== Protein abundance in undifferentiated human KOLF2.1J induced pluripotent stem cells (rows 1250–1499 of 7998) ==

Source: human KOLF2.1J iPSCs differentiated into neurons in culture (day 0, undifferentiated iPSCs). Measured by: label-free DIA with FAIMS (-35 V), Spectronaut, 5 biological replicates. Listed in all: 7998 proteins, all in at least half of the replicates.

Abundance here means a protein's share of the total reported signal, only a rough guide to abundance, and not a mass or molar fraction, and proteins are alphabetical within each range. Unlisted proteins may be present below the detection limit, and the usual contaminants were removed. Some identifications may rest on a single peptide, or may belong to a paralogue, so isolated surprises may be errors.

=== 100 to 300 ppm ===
ABCF2 (ATP-binding cassette sub-family F member 2); ABCF3 (ATP-binding cassette sub-family F member 3); ACAA1 (3-ketoacyl-CoA thiolase, peroxisomal); ACADVL (Very long-chain specific acyl-CoA dehydrogenase, mitochondrial); ACBD3 (Golgi resident protein GCP60); ACTN4; ACTR1B (Beta-centractin); ADD2 (Beta-adducin); AFG3L2 (Mitochondrial inner membrane m-AAA protease component AFG3L2); AGO1 (Protein argonaute-1); AK1 (Adenylate kinase isoenzyme 1); AKR7A2 (Aflatoxin B1 aldehyde reductase member 2); ANAPC1 (Anaphase-promoting complex subunit 1); AP1B1 (AP-1 complex subunit beta-1).
AP1M1 (AP-1 complex subunit mu-1); AP2M1 (AP-2 complex subunit mu); ARAP1 (Arf-GAP with Rho-GAP domain, ANK repeat and PH domain-containing protein 1); ARFGAP1 (ADP-ribosylation factor GTPase-activating protein 1); ARMC6 (Armadillo repeat-containing protein 6); ARMCX2 (Armadillo repeat-containing X-linked protein 2); ATL2 (Atlastin GTPase 2); ATP13A1 (Endoplasmic reticulum transmembrane helix translocase); ATP2B1 (Plasma membrane calcium-transporting ATPase 1); ATP5MK (ATP synthase F(0) complex subunit k, mitochondrial); ATP5PB (ATP synthase peripheral stalk subunit b, mitochondrial); ATP6V0A1 (V-type proton ATPase 116 kDa subunit a 1); ATP6V1E1 (V-type proton ATPase subunit E 1); BABAM1 (BRISC and BRCA1-A complex member 1).
BAZ1B (Tyrosine-protein kinase BAZ1B); BCAM (Basal cell adhesion molecule); BOLA2 (BolA-like protein 2); BRD4 (Bromodomain-containing protein 4); C11orf98 (Uncharacterized protein C11orf98); CAPZA2 (F-actin-capping protein subunit alpha-2); CARHSP1 (Calcium-regulated heat-stable protein 1); CASK (Peripheral plasma membrane protein CASK); CCDC47 (PAT complex subunit CCDC47); CD46 (Membrane cofactor protein); CDC73 (Parafibromin); CDCA8 (Borealin); CDK2 (Cyclin-dependent kinase 2); CDKAL1 (Threonylcarbamoyladenosine tRNA methylthiotransferase).
CHCHD3 (MICOS complex subunit MIC19); CIAPIN1 (Anamorsin); CISD2 (CDGSH iron-sulfur domain-containing protein 2); CMC1 (COX assembly mitochondrial protein homolog); CNPY3 (Protein canopy homolog 3); COASY (Bifunctional coenzyme A synthase); COL4A1 (Collagen alpha-1(IV) chain); COPB2 (Coatomer subunit beta'); COPG1 (Coatomer subunit gamma-1); COPS5 (COP9 signalosome complex subunit 5); CORO1C (Coronin-1C); CWC27 (Spliceosome-associated protein CWC27 homolog); CYRIB (CYFIP-related Rac1 interactor B); DDI2 (Protein DDI1 homolog 2).
DDX20 (Probable ATP-dependent RNA helicase DDX20); DDX52 (Probable ATP-dependent RNA helicase DDX52); DDX56 (Probable ATP-dependent RNA helicase DDX56); DNAAF5 (Dynein axonemal assembly factor 5); DNAJC11 (DnaJ homolog subfamily C member 11); DNPEP (Aspartyl aminopeptidase); DTYMK (Thymidylate kinase); DYNC1LI2 (Cytoplasmic dynein 1 light intermediate chain 2); EBNA1BP2 (Probable rRNA-processing protein EBP2); EEF2K (Eukaryotic elongation factor 2 kinase); EHD4 (EH domain-containing protein 4); EHMT1 (Histone-lysine N-methyltransferase EHMT1); EIF2B4 (Translation initiation factor eIF2B subunit delta); EIF3F (Eukaryotic translation initiation factor 3 subunit F).
EIF3J (Eukaryotic translation initiation factor 3 subunit J); EIF4E2 (Eukaryotic translation initiation factor 4E type 2); EIF6 (Eukaryotic translation initiation factor 6); EML4 (Echinoderm microtubule-associated protein-like 4); ERLIN1 (Erlin-1); ESRP1 (Epithelial splicing regulatory protein 1); EXOC5 (Exocyst complex component 5); EXOSC7 (Exosome complex component RRP42); F11R (Junctional adhesion molecule A); FHL2 (Four and a half LIM domains protein 2); FKBP1A (Peptidyl-prolyl cis-trans isomerase FKBP1A); FLAD1 (FAD synthase); FLII (Protein flightless-1 homolog); GADD45GIP1 (Large ribosomal subunit protein mL64).
GEMIN4 (Gem-associated protein 4); GGCT (Gamma-glutamylcyclotransferase); GLS (Glutaminase kidney isoform, mitochondrial); GMPPB (Mannose-1-phosphate guanylyltransferase catalytic subunit beta); GPATCH4 (G patch domain-containing protein 4); GPC4 (Glypican-4); GPD2 (Glycerol-3-phosphate dehydrogenase, mitochondrial); GPT2 (Alanine aminotransferase 2); GTF3C1 (General transcription factor 3C polypeptide 1); GTPBP4 (GTP-binding protein 4); H0YHG0 (DnaJ homolog subfamily C member 14); H7C0C1 (ATP synthase peripheral stalk subunit OSCP, mitochondrial); HGS (Hepatocyte growth factor-regulated tyrosine kinase substrate); HMBS (Porphobilinogen deaminase).
IDI1 (Isopentenyl-diphosphate Delta-isomerase 1); ILVBL (2-hydroxyacyl-CoA lyase 2); IQGAP2 (Ras GTPase-activating-like protein IQGAP2); ITGA6 (Integrin alpha-6); ITGB1 (Integrin beta-1); KIF1A (Kinesin-like protein KIF1A); KLC1 (Kinesin light chain); KPNA3 (Importin subunit alpha-4); KTN1 (Kinectin); LCMT1 (Leucine carboxyl methyltransferase 1); LIG1 (DNA ligase 1); LLGL1 (Lethal(2) giant larvae protein homolog 1); LPP (Lipoma-preferred partner); LRP1 (Prolow-density lipoprotein receptor-related protein 1).
LYAR (Cell growth-regulating nucleolar protein); MED1 (Mediator of RNA polymerase II transcription subunit 1); METTL13 (eEF1A lysine and N-terminal methyltransferase); MKI67 (Proliferation marker protein Ki-67); MRE11 (Double-strand break repair protein MRE11); MRPL15 (Large ribosomal subunit protein uL15m); MRPL3 (Large ribosomal subunit protein uL3m); MRPL38 (Large ribosomal subunit protein mL38); MYEF2 (Myelin expression factor 2); NAA25 (N-alpha-acetyltransferase 25, NatB auxiliary subunit); NAT2 (Arylamine N-acetyltransferase 2); NDUFA12 (NADH dehydrogenase [ubiquinone] 1 alpha subcomplex subunit 12); NDUFS3 (NADH dehydrogenase [ubiquinone] iron-sulfur protein 3, mitochondrial); NHP2 (H/ACA ribonucleoprotein complex subunit 2).
NIT2 (Omega-amidase NIT2); NLE1 (Notchless protein homolog 1); NLRP7 (NACHT, LRR and PYD domains-containing protein 7); NME3 (Nucleoside diphosphate kinase 3); NOL11 (Nucleolar protein 11); NOP16 (Nucleolar protein 16); NQO1 (NAD(P)H dehydrogenase [quinone] 1); NRM (Nurim); NSUN5 (28S rRNA (cytosine-C(5))-methyltransferase); NUDCD1 (NudC domain-containing protein 1); NUP153 (Nuclear pore complex protein Nup153); NUP160 (Nuclear pore complex protein Nup160); NUP85 (Nuclear pore complex protein Nup85); NUP88 (Nuclear pore complex protein Nup88).
NXN (Nucleoredoxin); OCLN (Occludin); OGA (Protein O-GlcNAcase); OGT (UDP-N-acetylglucosamine--peptide N-acetylglucosaminyltransferase 110 kDa subunit); ORC2 (Origin recognition complex subunit 2); OSTC (Oligosaccharyltransferase complex subunit OSTC); PALS2 (Protein PALS2); PAPSS1 (Bifunctional 3'-phosphoadenosine 5'-phosphosulfate synthase 1); PARL (Presenilin-associated rhomboid-like protein, mitochondrial); PDLIM7 (PDZ and LIM domain protein 7); PDXK (Pyridoxal kinase); PGM1 (Phosphoglucomutase-1); PGRMC1 (Membrane-associated progesterone receptor component 1); PIGU (GPI-anchor transamidase component PIGU).
PLD3 (5'-3' exonuclease PLD3); PLEKHG2 (Pleckstrin homology domain-containing family G member 2); PLXNB2 (Plexin-B2); PNO1 (RNA-binding protein PNO1); POGZ (Pogo transposable element with ZNF domain); POLR1A (DNA-directed RNA polymerase I subunit RPA1); POLR1E (DNA-directed RNA polymerase I subunit RPA49); POLR2G (DNA-directed RNA polymerase II subunit RPB7); PPP1R12A (Protein phosphatase 1 regulatory subunit 12A); PRKAR1A (cAMP-dependent protein kinase type I-alpha regulatory subunit); PRKCI (Protein kinase C iota type); PRKRA (Interferon-inducible double-stranded RNA-dependent protein kinase activator A); PSMA4 (Proteasome subunit alpha type-4); PSMD8 (26S proteasome non-ATPase regulatory subunit 8).
PSME4 (Proteasome activator complex subunit 4); PSPH (Phosphoserine phosphatase); PTK7 (Inactive tyrosine-protein kinase 7); PUM3 (Pumilio homolog 3); RAB3GAP2 (Rab3 GTPase-activating protein non-catalytic subunit); RABL6 (Rab-like protein 6); RAC3 (Ras-related C3 botulinum toxin substrate 3); RBM10 (RNA-binding protein 10); RBM3 (RNA-binding protein 3); RCL1 (RNA 3'-terminal phosphate cyclase-like protein); RCN2 (Reticulocalbin-2); RETREG3 (Reticulophagy regulator 3); RFC1 (Replication factor C subunit 1); RFC4 (Replication factor C subunit 4).
RFX1 (MHC class II regulatory factor RFX1); RGPD8/RGPD5 (RANBP2-like and GRIP domain-containing protein 8); RIF1 (Telomere-associated protein RIF1); RPA2 (Replication protein A 32 kDa subunit); RPL27 (Large ribosomal subunit protein eL27); RPS16 (Small ribosomal subunit protein uS9); RPS26 (Small ribosomal subunit protein eS26); RPS27 (Small ribosomal subunit protein eS27); RPS4Y1 (Small ribosomal subunit protein eS4, Y isoform 1); RSU1 (Ras suppressor protein 1); RTCA (RNA 3'-terminal phosphate cyclase); RTF1 (RNA polymerase-associated protein RTF1 homolog); RTL9 (Retrotransposon Gag-like protein 9); SAE1 (SUMO-activating enzyme subunit 1).
SAP30 (Histone deacetylase complex subunit SAP30); SAR1A (Small COPII coat GTPase SAR1A); SCARB2 (Lysosome membrane protein 2); SCP2 (Sterol carrier protein 2); SCRN1 (Secernin-1); SEC22B (Vesicle-trafficking protein SEC22b); SEC23IP (SEC23-interacting protein); SEC24C (Protein transport protein Sec24C); SEPHS1 (Selenide, water dikinase 1); SFXN1 (Sideroflexin-1); SH3PXD2B (SH3 and PX domain-containing protein 2B); SLC2A3 (Solute carrier family 2, facilitated glucose transporter member 3); SLC7A1 (High affinity cationic amino acid transporter 1); SMAD2 (Mothers against decapentaplegic homolog 2).
SMARCD2 (SWI/SNF-related matrix-associated actin-dependent regulator of chromatin subfamily D member 2); SMC2 (Structural maintenance of chromosomes protein 2); SNX5 (Sorting nexin-5); SNX6 (Sorting nexin-6); SPATS2L (SPATS2-like protein); SPCS3 (Signal peptidase complex subunit 3); SQLE (Squalene monooxygenase); SRP9 (Signal recognition particle 9 kDa protein); STAT3 (Signal transducer and activator of transcription 3); STK25 (Serine/threonine-protein kinase 25); STK26 (Serine/threonine-protein kinase 26); STRBP (Spermatid perinuclear RNA-binding protein); STRN (Striatin); SUPT6H (Transcription elongation factor SPT6).
SYMPK (Symplekin); TBCE (Tubulin-specific chaperone E); TBL3 (Transducin beta-like protein 3); TC2N (Tandem C2 domains nuclear protein); TDRD7 (Tudor domain-containing protein 7); TFCP2 (Alpha-globin transcription factor CP2); THOP1 (Thimet oligopeptidase); THUMPD1 (THUMP domain-containing protein 1); TNKS1BP1 (182 kDa tankyrase-1-binding protein); TOMM40 (Mitochondrial import receptor subunit TOM40 homolog); TPT1 (Translationally-controlled tumor protein); TRIP12 (E3 ubiquitin-protein ligase TRIP12); TRMT6 (tRNA (adenine(58)-N(1))-methyltransferase non-catalytic subunit TRM6); TTC4 (Tetratricopeptide repeat protein 4).
UBE4B (Ubiquitin conjugation factor E4 B); UBTF (Nucleolar transcription factor 1); UCK2 (Uridine-cytidine kinase 2); UFD1 (Ubiquitin recognition factor in ER-associated degradation protein 1); UTP15 (U3 small nucleolar RNA-associated protein 15 homolog); VCAN (Versican core protein); VPS45 (Vacuolar protein sorting-associated protein 45); WDR12 (Ribosome biogenesis protein WDR12); WDR5 (WD repeat-containing protein 5); ZNF207 (BUB3-interacting and GLEBS motif-containing protein ZNF207); ZNF428 (Zinc finger protein 428); ZNHIT3 (Zinc finger HIT domain-containing protein 3).